Aedes aegypti 60S ribosomal protein L14 (AaeL_AAEL011447)

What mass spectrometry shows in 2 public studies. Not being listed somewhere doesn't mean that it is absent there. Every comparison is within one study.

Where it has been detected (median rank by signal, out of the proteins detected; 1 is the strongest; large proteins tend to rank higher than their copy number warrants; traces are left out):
* Aag-2 cells — rank 50 of 1400 (1 study)
* midgut — rank 97 of 2900 (1 study)
* Aag-2 cells (Aedes aegypti with Chikungunya virus) — rank 73 of 1300 (1 study)